Title: Ixodes ricinus A0A131Y743 (putative secreted protein)

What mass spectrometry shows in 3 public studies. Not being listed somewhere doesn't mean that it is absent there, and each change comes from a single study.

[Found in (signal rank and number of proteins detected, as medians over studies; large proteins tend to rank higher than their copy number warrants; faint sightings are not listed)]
- midgut  no. 100 of 800 (3 studies, 78 to 220)

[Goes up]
- 1 day of feeding vs unfed, in midgut of adult female Ixodes ricinus ticks: 1.6× (n=3)

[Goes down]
- 5 days of feeding vs unfed, in midgut of adult female Ixodes ricinus ticks: 3.3× (n=3)
- 11 days after detachment vs unfed, in midgut of adult female Ixodes ricinus ticks: 2.1× (n=3)